ths1 (Threonine--tRNA ligase, cytoplasmic), Schizosaccharomyces pombe

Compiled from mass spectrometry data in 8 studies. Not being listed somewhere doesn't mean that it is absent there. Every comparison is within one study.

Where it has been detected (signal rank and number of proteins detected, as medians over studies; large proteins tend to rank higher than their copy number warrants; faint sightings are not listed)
* cultured cells | rank 170 of 1800 (4 studies, 70 to 240)

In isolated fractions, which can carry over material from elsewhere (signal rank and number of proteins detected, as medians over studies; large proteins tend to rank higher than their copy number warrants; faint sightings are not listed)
* cultured cells, culture medium | rank 140 of 2800 (1 study)

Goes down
* phosphate-free medium for 8 h vs before starvation, in Schizosaccharomyces pombe whole-cell lysates: 1.4×
* phosphate-free medium for 12 h vs before starvation, in Schizosaccharomyces pombe whole-cell lysates: 1.6×
* phosphate-free medium for 24 h vs before starvation, in Schizosaccharomyces pombe whole-cell lysates: 1.8×

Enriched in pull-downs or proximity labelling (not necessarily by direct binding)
* Bin3-Protein A pull-down vs untagged control pull-down, in Protein A pull-downs from Schizosaccharomyces pombe cells: quantified only in Bin3 bait (n=2)
* Epe1-GFP pull-down vs untagged control, in anti-GFP pull-downs from Schizosaccharomyces pombe cells: 2× (n=3)
* Epe1ΔN150-GFP pull-down vs untagged control, in anti-GFP pull-downs from Schizosaccharomyces pombe cells: 2.3× (n=3)